**CAR 24:1**

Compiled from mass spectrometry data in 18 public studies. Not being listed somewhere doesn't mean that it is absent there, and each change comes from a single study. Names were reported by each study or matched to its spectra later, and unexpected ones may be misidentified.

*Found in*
blood plasma (Mus musculus)  3 studies
skeletal muscle (Danio rerio)  1 study
blood serum (Homo sapiens)  1 study
HCT116 cells (Homo sapiens)  1 study
stool (Homo sapiens)  1 study
superior frontal grey matter (Homo sapiens)  1 study
superior frontal white matter (Homo sapiens)  1 study
superior parietal grey matter (Homo sapiens)  1 study
superior parietal white matter (Homo sapiens)  1 study
HCT116 spheroids (Homo sapiens)  1 study
temporal cortex (Brodmann area 38) (Homo sapiens)  1 study
kidney (Mus musculus)  1 study
liver (Mus musculus)  1 study
skeletal muscle (Mus musculus)  1 study
lung (Mus musculus)  1 study
heart ventricle (Mus musculus)  1 study
cerebral cortex (Mus musculus)  1 study
blood serum (Rattus norvegicus)  1 study
blood plasma (Rattus norvegicus)  1 study
heart (Rattus norvegicus)  1 study
kidney (Rattus norvegicus)  1 study
lung (Rattus norvegicus)  1 study
liver (Rattus norvegicus)  1 study

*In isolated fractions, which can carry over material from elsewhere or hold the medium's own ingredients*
egg, lipid extract (Apis mellifera)  1 study

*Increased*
night (ZT17) vs day (ZT5) in db/m mice, in EDTA blood plasma of 10-month-old male db/m mice: 1.6× (n=3)
outer layer of 3D spheroid vs 2D monolayer, in human HCT 116 colon carcinoma cells: 16× (n=4)
Dars2 knockout vs control, both Dars2 fl/fl mice given tamoxifen, in intestinal epithelial cells from the proximal small intestine of adult Dars2 fl/fl mice: quantified only in Dars2 knockout (n=8)

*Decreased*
db/db diabetic vs db/m control, both at night (ZT17), in EDTA blood plasma of 10-month-old male db/db mice vs EDTA blood plasma of 10-month-old male db/m mice: 1.9× (n=3)
mid-June vs mid-May collection, in eggs laid by honey bee queens in field colonies of apiary 2: 3× (n=9)
cerulenin (IC50, 48 h) vs control, in human HCT 116 colorectal cancer spheroids: 2.7× (n=5)